## WNK1 – WNK lysine deficient protein kinase 1 in Chlorocebus sabaeus [A0A0D9RGY6]

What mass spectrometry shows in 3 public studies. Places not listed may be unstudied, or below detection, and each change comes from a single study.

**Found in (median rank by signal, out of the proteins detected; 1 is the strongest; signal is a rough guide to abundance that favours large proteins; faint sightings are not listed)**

Vero E6 cells (Chlorocebus sabaeus with Severe acute respiratory syndrome coronavirus 2): no. 1200 of 5200 (2 studies, 1100 to 1400)
Vero E6 cells: no. 1300 of 5100 (2 studies, 1100 to 1500)
COS-7 cells: no. 3000 of 7900 (1 study)